## Ribosome-associated proteins enriched from embryonic day 12.5 mouse forebrain

Forebrains were dissected from mouse embryos at embryonic day 12.5, when the cortex is beginning neurogenesis. Ribosomes and the proteins bound to them were enriched with RAPIDASH, a tag-free method that isolates ribosomes from any tissue without genetic modification, and the enriched material was analysed by label-free mass spectrometry. The aim is to catalogue ribosome-associated proteins, which can tune how ribosomes translate particular messages.

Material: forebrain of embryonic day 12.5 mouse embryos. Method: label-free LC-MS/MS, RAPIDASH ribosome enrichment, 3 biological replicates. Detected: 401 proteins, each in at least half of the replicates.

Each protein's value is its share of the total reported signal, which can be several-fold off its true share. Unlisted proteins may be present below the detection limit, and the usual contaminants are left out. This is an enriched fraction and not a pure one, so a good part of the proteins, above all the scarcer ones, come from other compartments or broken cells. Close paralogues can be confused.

| rank | gene | abundance (%) | detected in | annotated in |
| --- | --- | --- | --- | --- |
| 1 | Rps8 | 2.8 | 3/3 | cytoplasm and membrane |
| 2 | Rpl21 | 2.3 | 3/3 | cytoplasm and cytosol |
| 3 | Rpl4 | 2.2 | 3/3 | cytoplasm |
| 4 | Rpl14 | 1.8 | 3/3 | cytoplasm |
| 5 | Rpl31 | 1.5 | 3/3 | cytoplasm |
| 6 | Rpl6 | 1.5 | 3/3 | cytoplasm and cytosol |
| 7 | Rpl18 | 1.5 | 3/3 | cytoplasm and cytosol |
| 8 | Rpl5 | 1.5 | 3/3 | cytoplasm and nucleus |
| 9 | Rpl15 | 1.5 | 3/3 | cytoplasm |
| 10 | Rpl22 | 1.5 | 3/3 | cytoplasm |
| 11 | Rpl7a | 1.5 | 3/3 | cytoplasm |
| 12 | Rack1 | 1.4 | 3/3 | cell membrane and cytoplasm |
| 13 | Rps23 | 1.4 | 3/3 | cytoplasm and cytosol |
| 14 | Rpl13 | 1.4 | 3/3 | cytoplasm |
| 15 | Rps3a | 1.3 | 3/3 | cytoplasm and nucleus |
| 16 | Rps6 | 1.3 | 3/3 | cytoplasm and nucleus |
| 17 | Rpl32 | 1.3 | 3/3 | cytoplasm |
| 18 | Rps11 | 1.3 | 3/3 | cytoplasm and nucleus |
| 19 | Rpl27a | 1.3 | 3/3 | cytoplasm |
| 20 | Rps14 | 1.2 | 3/3 | cytoplasm and nucleus |
| 21 | Rps25 | 1.1 | 3/3 | cytoplasm |
| 22 | Rpl30 | 1.1 | 3/3 | cytoplasm |
| 23 | Rpl23a | 1.1 | 3/3 | cytoplasm and nucleus |
| 24 | Rpsa | 1.1 | 3/3 | cell membrane and cytoplasm |
| 25 | Rpl13a | 1.1 | 3/3 | cytoplasm |
| 26 | Rps2 | 1.1 | 3/3 | cytoplasm and nucleus |
| 27 | Rpl28 | 1.1 | 3/3 | cytoplasm |
| 28 | Rps4x | 1.1 | 3/3 | cytoplasm and nucleus |
| 29 | Rpl3 | 1.1 | 3/3 | nucleus and nucleolus |
| 30 | Rpl10/Rpl10l | 1.1 | 3/3 | cytoplasm |
| 31 | Rpl19 | 1.1 | 3/3 | cytoplasm |
| 32 | Rpl24 | 1.1 | 3/3 | cytoplasm |
| 33 | Rpl26 | 1 | 3/3 | cytoplasm |
| 34 | Rpl11 | 1 | 3/3 | nucleus and nucleolus |
| 35 | Rps3 | 1 | 3/3 | cytoplasm and nucleus |
| 36 | Ncl | 1 | 3/3 | nucleus and nucleolus |
| 37 | Rpl18a | 1 | 3/3 | cytoplasm |
| 38 | Rps18 | 0.99 | 3/3 | cytoplasm |
| 39 | Rpl27 | 0.98 | 3/3 | cytoplasm and cytosol |
| 40 | Rpl38 | 0.91 | 3/3 | cytoplasm |
| 41 | Rpl29 | 0.9 | 3/3 | cytoplasm |
| 42 | Rps19 | 0.89 | 3/3 | cytoplasm and nucleus |
| 43 | Rps10 | 0.88 | 3/3 | cytoplasm and nucleus |
| 44 | Rps5 | 0.87 | 3/3 | cytoplasm and nucleus |
| 45 | Rpl7 | 0.86 | 3/3 | cytoplasm |
| 46 | Npm1 | 0.85 | 3/3 | nucleus and nucleolus |
| 47 | Rps9 | 0.84 | 3/3 | cytoplasm and nucleus |
| 48 | Rpl37a | 0.83 | 3/3 | cytoplasm |
| 49 | Psma5 | 0.72 | 3/3 | cytoplasm and nucleus |
| 50 | Rpl23 | 0.69 | 3/3 | cytoplasm |
| 51 | Rpl34 | 0.69 | 3/3 | cytoplasm and cytosol |
| 52 | Rps12 | 0.68 | 3/3 | nucleus and nucleolus |
| 53 | Rpl35a | 0.66 | 3/3 | cytoplasm |
| 54 | Rps20 | 0.66 | 3/3 | cytoplasm |
| 55 | Rps24 | 0.66 | 3/3 | cytoplasm and nucleus |
| 56 | Rpl17 | 0.65 | 3/3 | cytoplasm |
| 57 | Rps27a | 0.65 | 3/3 | cytoplasm and nucleus |
| 58 | Rps15 | 0.65 | 3/3 | cytoplasm |
| 59 | Rpl36 | 0.64 | 3/3 | cytoplasm and cytosol |
| 60 | Rps7 | 0.64 | 3/3 | cytoplasm and cytoskeleton |
| 61 | Rps16 | 0.64 | 3/3 | cytoplasm and nucleus |
| 62 | Rpl10a | 0.62 | 3/3 | cytoplasm |
| 63 | Rps29 | 0.61 | 3/3 | cytoplasm and cytosol |
| 64 | Rps26 | 0.58 | 3/3 | cytoplasm and cytosol |
| 65 | Serbp1 | 0.58 | 3/3 | cytoplasm and nucleus |
| 66 | Rps13 | 0.57 | 3/3 | cytoplasm and nucleus |
| 67 | Rpl8 | 0.56 | 3/3 | cytoplasm |
| 68 | Rplp0 | 0.54 | 3/3 | nucleus and cytoplasm |
| 69 | Rps27 | 0.54 | 3/3 | cytoplasm and nucleus |
| 70 | Pa2g4 | 0.51 | 3/3 | cytoplasm and nucleus |
| 71 | Rpl35 | 0.51 | 3/3 | cytoplasm |
| 72 | Rps17 | 0.5 | 3/3 | cytoplasm and nucleus |
| 73 | Rps21 | 0.49 | 3/3 | cytoplasm and cytosol |
| 74 | Rps15a | 0.49 | 3/3 | cytoplasm and nucleus |
| 75 | Rpl9 | 0.47 | 3/3 | cytoplasm |
| 76 | Rpl12 | 0.47 | 3/3 | cytoplasm |
| 77 | Rplp2 | 0.47 | 3/3 |  |
| 78 | Rpl36a | 0.43 | 3/3 | cytoplasm |
| 79 | Psmb6 | 0.42 | 3/3 | cytoplasm and nucleus |
| 80 | Rplp1 | 0.41 | 3/3 |  |
| 81 | Fau | 0.4 | 3/3 | nucleus and cytoplasm |
| 82 | Eef2 | 0.4 | 3/3 | cytoplasm and nucleus |
| 83 | Rpl37 | 0.4 | 3/3 | cytoplasm |
| 84 | Actb/Actg1 | 0.39 | 3/3 | cytoplasm and cytoskeleton |
| 85 | Rps28 | 0.39 | 3/3 | cytoplasm and cytosol |
| 86 | Tuba1a/Tuba1c/Tuba3a/… | 0.37 | 3/3 | cytoplasm and cytoskeleton |
| 87 | Hspa8 | 0.36 | 3/3 | cytoplasm and melanosome |
| 88 | H1-3 | 0.32 | 3/3 | nucleus and chromosome |
| 89 | Psmd2 | 0.28 | 3/3 |  |
| 90 | Ybx1 | 0.27 | 3/3 | cytoplasm and nucleus |
| 91 | Psma6 | 0.27 | 3/3 | cytoplasm and nucleus |
| 92 | Psmb5 | 0.27 | 3/3 | cytoplasm and nucleus |
| 93 | Psma1 | 0.26 | 3/3 | cytoplasm and nucleus |
| 94 | H1-4 | 0.26 | 3/3 | nucleus and chromosome |
| 95 | Psma4 | 0.26 | 3/3 | cytoplasm and nucleus |
| 96 | Psmb1 | 0.25 | 3/3 | cytoplasm and nucleus |
| 97 | Psmb7 | 0.25 | 3/3 | cytoplasm and nucleus |
| 98 | Psmb4 | 0.24 | 3/3 | cytoplasm and nucleus |
| 99 | Psmd4 | 0.24 | 3/3 |  |
| 100 | Ints7 | 0.24 | 3/3 | nucleus and chromosome |
| 101 | Psma7 | 0.24 | 3/3 | cytoplasm and nucleus |
| 102 | Psmc4 | 0.24 | 3/3 | cytoplasm and nucleus |
| 103 | Atp5f1b | 0.23 | 3/3 | mitochondrion |
| 104 | Psma3 | 0.23 | 3/3 | cytoplasm and nucleus |
| 105 | Mdk | 0.23 | 3/3 | secreted |
| 106 | Psmb3 | 0.19 | 3/3 | cytoplasm and nucleus |
| 107 | Eif3m | 0.19 | 3/3 | cytoplasm |
| 108 | Tubb5 | 0.19 | 3/3 | cytoplasm and cytoskeleton |
| 109 | Rps27l | 0.18 | 3/3 |  |
| 110 | Psmd1 | 0.18 | 3/3 |  |
| 111 | Hnrnpu | 0.18 | 3/3 | nucleus and chromosome |
| 112 | Psmd6 | 0.18 | 3/3 |  |
| 113 | Psma2 | 0.17 | 3/3 | cytoplasm and nucleus |
| 114 | Eef1b | 0.16 | 3/3 |  |
| 115 | Eif3b | 0.16 | 3/3 | cytoplasm and stress granule |
| 116 | Psmc3 | 0.16 | 3/3 | cytoplasm and nucleus |
| 117 | Psmb2 | 0.15 | 3/3 | cytoplasm and nucleus |
| 118 | Hsp90ab1 | 0.15 | 3/3 | cytoplasm and melanosome |
| 119 | Tubb4b/Tubb4a | 0.15 | 3/3 | cytoplasm and cytoskeleton |
| 120 | Eef1d | 0.15 | 3/3 | nucleus |
| 121 | Pabpc1 | 0.15 | 3/3 | cytoplasm and stress granule |
| 122 | Psmc1 | 0.15 | 3/3 | cytoplasm and nucleus |
| 123 | Eif3d | 0.14 | 3/3 | cytoplasm |
| 124 | Atp5f1a | 0.14 | 3/3 | mitochondrion and cell membrane |
| 125 | Hnrnpd | 0.14 | 3/3 | nucleus and cytoplasm |
| 126 | Eef1g | 0.13 | 3/3 |  |
| 127 | Eif3e | 0.13 | 3/3 | cytoplasm and nucleus |
| 128 | Btf3 | 0.13 | 3/3 | cytoplasm and nucleus |
| 129 | H1-5 | 0.13 | 3/3 | nucleus and chromosome |
| 130 | Cct8 | 0.13 | 3/3 | cytoplasm and cytoskeleton |
| 131 | Psmd13 | 0.13 | 3/3 |  |
| 132 | Psmc6 | 0.13 | 3/3 | cytoplasm and nucleus |
| 133 | Cct2 | 0.13 | 3/3 | cytoplasm |
| 134 | Eif3a | 0.13 | 3/3 | cytoplasm and cytoskeleton |
| 135 | Psmd3 | 0.13 | 3/3 |  |
| 136 | Igf2bp1 | 0.12 | 3/3 | nucleus and cytoplasm |
| 137 | Psmd11 | 0.12 | 3/3 |  |
| 138 | Eef1a1/Eef1a2 | 0.12 | 3/3 | cytoplasm and nucleus |
| 139 | Eif3g | 0.11 | 3/3 | cytoplasm and nucleus |
| 140 | H1-1 | 0.11 | 3/3 | nucleus and chromosome |
| 141 | Psmc5 | 0.11 | 3/3 | cytoplasm and nucleus |
| 142 | Eif3c | 0.11 | 3/3 | cytoplasm |
| 143 | Dbn1 | 0.11 | 3/3 | cytoplasm and cell projection |
| 144 | Psmd14 | 0.11 | 3/3 |  |
| 145 | Snrpd3 | 0.11 | 3/3 | cytoplasm and cytosol |
| 146 | Psmc2 | 0.11 | 3/3 | cytoplasm |
| 147 | Tcp1 | 0.11 | 3/3 | cytoplasm and cytosol |
| 148 | Cltc | 0.11 | 3/3 | cytoplasmic vesicle membrane and membrane |
| 149 | Hnrnpa1 | 0.11 | 3/3 | nucleus and cytoplasm |
| 150 | Vcp | 0.11 | 3/3 | cytoplasm and cytosol |
| 151 | Cct3 | 0.1 | 3/3 | cytoplasm |
| 152 | Eif3i | 0.1 | 3/3 | cytoplasm |
| 153 | Ccdc124 | 0.099 | 3/3 | cytoplasm and cytoskeleton |
| 154 | Map1b | 0.099 | 3/3 | cytoplasm and cytoskeleton |
| 155 | Eif3f | 0.097 | 3/3 | cytoplasm |
| 156 | Vim | 0.094 | 3/3 | cytoplasm and cytoskeleton |
| 157 | H1-2 | 0.094 | 3/3 | nucleus and chromosome |
| 158 | Sub1 | 0.094 | 3/3 | nucleus |
| 159 | Ilf3 | 0.091 | 3/3 | nucleus and nucleolus |
| 160 | Eif3k | 0.09 | 3/3 | nucleus and cytoplasm |
| 161 | Ptma | 0.089 | 3/3 | nucleus |
| 162 | Eif3l | 0.088 | 3/3 | cytoplasm |
| 163 | Snrpd1 | 0.087 | 3/3 | cytoplasm and cytosol |
| 164 | Caprin1 | 0.085 | 3/3 | cytoplasm and cytoplasmic ribonucleoprotein granule |
| 165 | Cct5 | 0.083 | 3/3 | cytoplasm and cytoskeleton |
| 166 | Snrpb/Snrpn | 0.082 | 3/3 | cytoplasm and cytosol |
| 167 | Naca | 0.08 | 3/3 | cytoplasm and nucleus |
| 168 | Hnrnpa3 | 0.079 | 3/3 | nucleus |
| 169 | G3bp1 | 0.078 | 3/3 | cytoplasm and cytosol |
| 170 | Rbmxl1 | 0.076 | 3/3 | nucleus |
| 171 | Psmd12 | 0.076 | 3/3 |  |
| 172 | Cct6a | 0.075 | 3/3 | cytoplasm |
| 173 | Cct4 | 0.075 | 3/3 | cytoplasm and melanosome |
| 174 | Rbbp4/Rbbp7 | 0.074 | 3/3 | nucleus and chromosome |
| 175 | Actr1a | 0.074 | 3/3 | cytoplasm and cytoskeleton |
| 176 | Vcan | 0.071 | 3/3 | secreted and extracellular space |
| 177 | Nap1l4 | 0.07 | 3/3 | nucleus and cytoplasm |
| 178 | Cct7 | 0.07 | 3/3 | cytoplasm |
| 179 | Eprs1 | 0.07 | 3/3 | cytoplasm and cytosol |
| 180 | Hnrnpab | 0.069 | 3/3 | nucleus and cytoplasm |
| 181 | Csnk2a1 | 0.067 | 3/3 | nucleus |
| 182 | Uba52/Ubb/Ubc | 0.064 | 3/3 | cytoplasm and nucleus |
| 183 | Eif2s3x/Eif2s3y | 0.064 | 3/3 | cytoplasm and cytosol |
| 184 | Rpl22l1 | 0.064 | 3/3 |  |
| 185 | Aimp1 | 0.064 | 3/3 | nucleus and cytoplasm |
| 186 | Ssb | 0.064 | 3/3 | nucleus |
| 187 | Kdm7a | 0.062 | 2/3 | nucleus |
| 188 | Eif6 | 0.062 | 3/3 | cytoplasm and nucleus |
| 189 | Srsf5/Srsf6 | 0.06 | 3/3 | nucleus |
| 190 | Nap1l1 | 0.059 | 3/3 | nucleus and cytoplasm |
| 191 | Tuba1b/Tuba4a | 0.059 | 3/3 | cytoplasm and cytoskeleton |
| 192 | Eif3j2/Eif3j1 | 0.059 | 3/3 | cytoplasm |
| 193 | Top1 | 0.058 | 3/3 | nucleus and nucleolus |
| 194 | Ywhae | 0.056 | 3/3 | nucleus and cytoplasm |
| 195 | Mrpl3 | 0.055 | 3/3 | mitochondrion |
| 196 | Mrpl15 | 0.055 | 3/3 | mitochondrion |
| 197 | Srsf2 | 0.053 | 3/3 | nucleus and nucleoplasm |
| 198 | Dynll2/Dynll1 | 0.052 | 3/3 | cytoplasm and cytoskeleton |
| 199 | Csnk2b | 0.052 | 3/3 | nucleus |
| 200 | Snrpf | 0.052 | 3/3 | cytoplasm and cytosol |
| 201 | Ywhag | 0.052 | 3/3 | cytoplasm and cytosol |
| 202 | Kars1 | 0.051 | 3/3 | cytoplasm and cytosol |
| 203 | Edf1 | 0.05 | 3/3 | cytoplasm and nucleus |
| 204 | Iars1 | 0.05 | 3/3 | cytoplasm and cytosol |
| 205 | Mrpl4 | 0.049 | 3/3 | mitochondrion |
| 206 | Dlst | 0.049 | 3/3 | mitochondrion and nucleus |
| 207 | Dars1 | 0.049 | 3/3 | cytoplasm |
| 208 | Srsf3 | 0.049 | 3/3 | nucleus and cytoplasm |
| 209 | Dctn2 | 0.048 | 3/3 | cytoplasm and cytoskeleton |
| 210 | Mrpl11 | 0.048 | 3/3 | mitochondrion |
| 211 | Lyar | 0.048 | 3/3 | nucleus and nucleolus |
| 212 | Ubtf | 0.047 | 3/3 | nucleus and nucleolus |
| 213 | Prps1 | 0.046 | 3/3 |  |
| 214 | Hspa5 | 0.046 | 3/3 | endoplasmic reticulum and melanosome |
| 215 | Tpm2/Tpm1/Tpm3 | 0.045 | 3/3 | cytoplasm and cytoskeleton |
| 216 | Psmd7 | 0.045 | 3/3 |  |
| 217 | Mrps18a | 0.044 | 3/3 | mitochondrion |
| 218 | Abce1 | 0.044 | 3/3 | cytoplasm and mitochondrion |
| 219 | Eif2s2 | 0.043 | 3/3 | cytoplasm and cytosol |
| 220 | Hnrnpc | 0.043 | 3/3 | nucleus |
| 221 | Hnrnpm | 0.042 | 3/3 | nucleus |
| 222 | Syncrip | 0.041 | 3/3 | nucleus and nucleoplasm |
| 223 | Eif5a2/Eif5a | 0.041 | 3/3 | cytoplasm and nucleus |
| 224 | Prkra | 0.041 | 3/3 | cytoplasm and perinuclear region |
| 225 | Rars1 | 0.04 | 3/3 | cytoplasm and cytosol |
| 226 | Ptprz1 | 0.04 | 3/3 | cell membrane and secreted |
| 227 | Cad | 0.039 | 3/3 | cytoplasm and nucleus |
| 228 | Sf3b3 | 0.039 | 3/3 | nucleus |
| 229 | Myh10 | 0.039 | 3/3 | cell projection and lamellipodium |
| 230 | Hnrnpa0 | 0.039 | 3/3 | nucleus |
| 231 | Eif3h | 0.039 | 3/3 | cytoplasm |
| 232 | Tubb2b/Tubb2a | 0.039 | 3/3 | cytoplasm and cytoskeleton |
| 233 | Pdcd4 | 0.038 | 3/3 | nucleus and cytoplasm |
| 234 | Mrpl27 | 0.038 | 3/3 | mitochondrion |
| 235 | Ilf2 | 0.037 | 3/3 | nucleus and nucleolus |
| 236 | Eif2s1 | 0.037 | 3/3 | cytoplasm and stress granule |
| 237 | G3bp2 | 0.037 | 3/3 | cytoplasm and stress granule |
| 238 | Ddx21 | 0.037 | 3/3 | nucleus and nucleolus |
| 239 | Lars1 | 0.036 | 3/3 | cytoplasm |
| 240 | Mrpl45 | 0.036 | 3/3 | mitochondrion |
| 241 | Stip1 | 0.036 | 3/3 | cytoplasm and nucleus |
| 242 | Snrpe | 0.036 | 3/3 | cytoplasm and cytosol |
| 243 | Nes | 0.035 | 3/3 |  |
| 244 | Sf3b2 | 0.035 | 3/3 | nucleus |
| 245 | Znf22 | 0.034 | 3/3 | nucleus |
| 246 | Mrpl30 | 0.034 | 3/3 | mitochondrion |
| 247 | Vars1 | 0.034 | 3/3 |  |
| 248 | Ywhaz | 0.034 | 3/3 | cytoplasm and melanosome |
| 249 | Clta | 0.034 | 3/3 | cytoplasmic vesicle membrane and membrane |
| 250 | Snrnp200 | 0.034 | 3/3 | nucleus |
| 251 | Psmd8 | 0.033 | 3/3 |  |
| 252 | Myl6 | 0.033 | 3/3 |  |
| 253 | Mrpl28 | 0.033 | 3/3 | mitochondrion |
| 254 | Snd1 | 0.033 | 3/3 | cytoplasm and nucleus |
| 255 | Llph | 0.033 | 3/3 | nucleus and nucleolus |
| 256 | Anp32a/Anp32c | 0.032 | 3/3 | nucleus and cytoplasm |
| 257 | Mrps30 | 0.031 | 3/3 | mitochondrion |
| 258 | Ddx5 | 0.031 | 3/3 | nucleus and nucleolus |
| 259 | Tcof1 | 0.03 | 3/3 | nucleus and nucleolus |
| 260 | Igf2bp3 | 0.03 | 3/3 | nucleus and cytoplasm |
| 261 | Sf3b1 | 0.03 | 3/3 | nucleus |
| 262 | Mars1 | 0.029 | 3/3 | cytoplasm and cytosol |
| 263 | Mrto4 | 0.029 | 3/3 | nucleus and nucleolus |
| 264 | Cdc23 | 0.029 | 3/3 |  |
| 265 | Exosc2 | 0.029 | 3/3 | cytoplasm and nucleus |
| 266 | Mrpl9 | 0.029 | 3/3 | mitochondrion |
| 267 | Eftud2 | 0.029 | 3/3 | nucleus |
| 268 | Mrps9 | 0.028 | 3/3 | mitochondrion |
| 269 | Ogdh | 0.028 | 3/3 | mitochondrion and nucleus |
| 270 | Hnrnpk | 0.028 | 3/3 | cytoplasm and nucleus |
| 271 | Hnrnpul1 | 0.028 | 3/3 | nucleus |
| 272 | Fbl | 0.028 | 3/3 | nucleus and nucleolus |
| 273 | Mrps27 | 0.028 | 3/3 | cytoplasm and mitochondrion |
| 274 | Ptms | 0.026 | 3/3 |  |
| 275 | Hsp90aa1 | 0.026 | 3/3 | nucleus and cytoplasm |
| 276 | Zfp41 | 0.026 | 3/3 | nucleus |
| 277 | Mrpl37 | 0.026 | 3/3 | mitochondrion |
| 278 | Aimp2 | 0.026 | 3/3 | cytoplasm and cytosol |
| 279 | Ptn | 0.025 | 3/3 | secreted |
| 280 | Srsf1 | 0.024 | 3/3 | cytoplasm and nucleus |
| 281 | Hnrnpl | 0.024 | 3/3 | nucleus and nucleoplasm |
| 282 | Copb2 | 0.024 | 3/3 | cytoplasm and cytosol |
| 283 | Ppp2r1b | 0.024 | 3/3 |  |
| 284 | Ywhah | 0.024 | 3/3 | cytoplasm |
| 285 | Rrbp1 | 0.024 | 3/3 | endoplasmic reticulum |
| 286 | Tpp2 | 0.023 | 3/3 | cytoplasm and nucleus |
| 287 | Uqcrc1 | 0.023 | 3/3 | mitochondrion |
| 288 | Hnrnph1 | 0.023 | 3/3 | nucleus and nucleoplasm |
| 289 | Slc25a4 | 0.023 | 3/3 | mitochondrion and membrane |
| 290 | Dync1h1 | 0.023 | 3/3 | cytoplasm and cytoskeleton |
| 291 | Snrnp40 | 0.022 | 3/3 | nucleus |
| 292 | Mrpl39 | 0.022 | 3/3 | mitochondrion |
| 293 | Ruvbl2 | 0.022 | 3/3 | nucleus and nucleoplasm |
| 294 | Ivns1abp | 0.022 | 3/3 | cytoplasm and cytoskeleton |
| 295 | Sptbn1 | 0.022 | 3/3 | cytoplasm and cytoskeleton |
| 296 | Csnk2a2 | 0.022 | 3/3 | nucleus and cytoplasm |
| 297 | Gcn1 | 0.022 | 3/3 | cytoplasm |
| 298 | Dctn1 | 0.021 | 3/3 | cytoplasm and cytoskeleton |
| 299 | Srp14 | 0.021 | 3/3 | cytoplasm |
| 300 | Prpf19 | 0.021 | 3/3 | nucleus and nucleoplasm |
| 301 | Elavl2/Elavl4 | 0.021 | 3/3 |  |
| 302 | Ncan | 0.021 | 3/3 | secreted |
| 303 | Mrpl47 | 0.021 | 3/3 | mitochondrion |
| 304 | Polr2a | 0.021 | 3/3 | nucleus and cytoplasm |
| 305 | Mrpl58 | 0.02 | 3/3 | mitochondrion |
| 306 | Mrpl19 | 0.02 | 3/3 | mitochondrion |
| 307 | Mrpl2 | 0.02 | 3/3 | mitochondrion |
| 308 | Htatsf1 | 0.02 | 3/3 | nucleus and chromosome |
| 309 | Hnrnpa2b1 | 0.02 | 3/3 | nucleus and nucleoplasm |
| 310 | Gar1 | 0.02 | 3/3 | nucleus and nucleolus |
| 311 | Tsr1 | 0.019 | 3/3 | nucleus and nucleolus |
| 312 | Zc3h15 | 0.019 | 3/3 | cytoplasm and nucleus |
| 313 | Eif4a1/Eif4a2 | 0.019 | 3/3 | cytoplasm and perinuclear region |
| 314 | Mrpl21 | 0.019 | 3/3 | mitochondrion |
| 315 | Prpf8 | 0.019 | 3/3 | nucleus |
| 316 | Set | 0.019 | 3/3 | cytoplasm and cytosol |
| 317 | Mrps35 | 0.019 | 2/3 | mitochondrion |
| 318 | Ccar2 | 0.018 | 3/3 | nucleus and cytoplasm |
| 319 | Pdhb | 0.018 | 3/3 | mitochondrion |
| 320 | Cope | 0.018 | 3/3 | cytoplasm and Golgi |
| 321 | Qars1 | 0.018 | 3/3 | cytoplasm and cytosol |
| 322 | Gtpbp4 | 0.018 | 3/3 | nucleus and nucleolus |
| 323 | Polr2h | 0.018 | 3/3 | nucleus and nucleolus |
| 324 | Mrps34 | 0.018 | 3/3 | mitochondrion |
| 325 | Ltv1 | 0.018 | 3/3 |  |
| 326 | Ncbp1 | 0.018 | 3/3 | nucleus and cytoplasm |
| 327 | Mrpl40 | 0.018 | 2/3 | mitochondrion |
| 328 | Adrm1 | 0.018 | 3/3 | cytoplasm and nucleus |
| 329 | Nemf | 0.017 | 3/3 | cytoplasm and cytosol |
| 330 | Mrpl1 | 0.017 | 3/3 | mitochondrion |
| 331 | Ddx17 | 0.017 | 3/3 | nucleus and nucleolus |
| 332 | Alyref | 0.017 | 3/3 | nucleus and cytoplasm |
| 333 | Ddb1 | 0.016 | 3/3 | cytoplasm and nucleus |
| 334 | Hdac2 | 0.016 | 3/3 | nucleus and cytoplasm |
| 335 | Mrps23 | 0.016 | 3/3 | mitochondrion |
| 336 | Top2b | 0.015 | 3/3 | nucleus and nucleolus |
| 337 | Tubb3 | 0.015 | 3/3 | cytoplasm and cytoskeleton |
| 338 | Ctcf | 0.015 | 3/3 | nucleus and nucleoplasm |
| 339 | Atp5f1c | 0.015 | 3/3 | mitochondrion |
| 340 | Larp1 | 0.014 | 3/3 | cytoplasm and cytoplasmic granule |
| 341 | Mrps18b | 0.014 | 3/3 | mitochondrion |
| 342 | Mrps31 | 0.014 | 3/3 | mitochondrion |
| 343 | Chlsn | 0.014 | 3/3 | secreted |
| 344 | Ruvbl1 | 0.013 | 3/3 | nucleus and nucleoplasm |
| 345 | Kpnb1 | 0.013 | 3/3 | cytoplasm and nucleus |
| 346 | Znf622 | 0.013 | 3/3 | cytoplasm and nucleus |
| 347 | Hnrnpdl | 0.013 | 3/3 | nucleus and cytoplasm |
| 348 | Nsf | 0.012 | 3/3 | cytoplasm |
| 349 | Mrpl46 | 0.012 | 3/3 | mitochondrion |
| 350 | Sfpq | 0.012 | 3/3 | nucleus and cytoplasm |
| 351 | Anapc7 | 0.011 | 3/3 | cytoplasm and cytoskeleton |
| 352 | Hsp90b1 | 0.011 | 3/3 | endoplasmic reticulum and sarcoplasmic reticulum lumen |
| 353 | Prmt5 | 0.011 | 3/3 | cytoplasm and nucleus |
| 354 | Actr10 | 0.01 | 3/3 | cytoplasm and cytoskeleton |
| 355 | Copa | 0.01 | 3/3 | cytoplasm and Golgi |
| 356 | Phb2 | 0.01 | 3/3 | mitochondrion and cytoplasm |
| 357 | Bysl | 0.0093 | 3/3 | cytoplasm and nucleus |
| 358 | Dhx29 | 0.0091 | 3/3 | cytoplasm |
| 359 | Sptan1 | 0.009 | 3/3 | cytoplasm and cytoskeleton |
| 360 | Drg1 | 0.0089 | 3/3 | nucleus and cytoplasm |
| 361 | Mrpl32 | 0.0085 | 3/3 | mitochondrion |
| 362 | Nop56 | 0.0078 | 3/3 | nucleus and nucleolus |
| 363 | Mybbp1a | 0.0074 | 3/3 | nucleus and nucleolus |
| 364 | Dynlt1 | 0.0071 | 3/3 | Golgi and cytoplasm |
| 365 | Sf3b4 | 0.0068 | 3/3 | nucleus |
| 366 | Hp1bp3 | 0.0067 | 3/3 | nucleus and chromosome |
| 367 | Mrpl10 | 0.0065 | 3/3 | mitochondrion |
| 368 | H2bu2/Hist1h2bp/H2bc12/… | 0.0063 | 3/3 | nucleus and chromosome |
| 369 | Trmt1l | 0.0063 | 3/3 | nucleus and nucleolus |
| 370 | Parp1 | 0.0062 | 2/3 | chromosome and nucleus |
| 371 | Anapc1 | 0.0058 | 3/3 |  |
| 372 | Sltm | 0.0057 | 3/3 | nucleus |
| 373 | Eif2b1 | 0.0056 | 3/3 | cytoplasm and cytosol |
| 374 | Fgd4 | 0.0054 | 3/3 | cytoplasm and cytoskeleton |
| 375 | Xrn2 | 0.0054 | 3/3 | nucleus and nucleolus |
| 376 | Copg1 | 0.0054 | 3/3 | cytoplasm and cytosol |
| 377 | Ifrd1 | 0.0053 | 3/3 |  |
| 378 | Dhx9 | 0.0051 | 3/3 | nucleus and nucleoplasm |
| 379 | Ywhaq | 0.0051 | 3/3 | cytoplasm |
| 380 | Ddx50 | 0.0039 | 3/3 | nucleus and nucleolus |
| 381 | Top2a | 0.0036 | 3/3 | cytoplasm and nucleus |
| 382 | Smc4 | 0.0036 | 2/3 | nucleus and cytoplasm |
| 383 | Kpna4 | 0.0032 | 3/3 | cytoplasm and nucleus |
| 384 | Mrps28 | 0.0031 | 3/3 | mitochondrion |
| 385 | Mrpl44 | 0.0027 | 3/3 | mitochondrion |
| 386 | Chd4 | 0.0024 | 3/3 | nucleus and cytoplasm |
| 387 | Anapc5 | 0.0023 | 3/3 | nucleus and cytoplasm |
| 388 | Dbt | 0.0022 | 3/3 | mitochondrion |
| 389 | Ptcd3 | 0.0021 | 3/3 | mitochondrion |
| 390 | Ndufa9 | 0.0021 | 3/3 | mitochondrion |
| 391 | Snrpb2 | 0.001 | 3/3 | nucleus |
| 392 | Dkc1 | 0.001 | 3/3 | nucleus and nucleolus |
| 393 | Ifrd2 | 0.00091 | 3/3 |  |
| 394 | Ncapd2 | 0.00067 | 3/3 | nucleus and cytoplasm |
| 395 | Birc6 | 0.00047 | 3/3 | Golgi and endosome |
| 396 | Mtrex | 0.00044 | 3/3 | nucleus and nucleoplasm |
| 397 | Dhx57 | 0.00043 | 3/3 |  |
| 398 | Cdk13 | 0.00032 | 3/3 | nucleus |
| 399 | Dpy30 | 0.00028 | 3/3 | nucleus and Golgi |
| 400 | Huwe1 | 0.0002 | 3/3 | cytoplasm and nucleus |
| 401 | Psme2 | 0.00019 | 3/3 |  |

Core proteins of both the small and large ribosomal subunits, including RACK1, make up the top of the list, as expected for a ribosome-enriched fraction. The nucleolar ribosome-biogenesis factors nucleolin and nucleophosmin rank alongside them, and several proteasome subunits also co-purify. Values are each protein's share of the total signal in the enriched fraction, not absolute amounts, so rankings reflect abundance in that fraction rather than in forebrain tissue as a whole.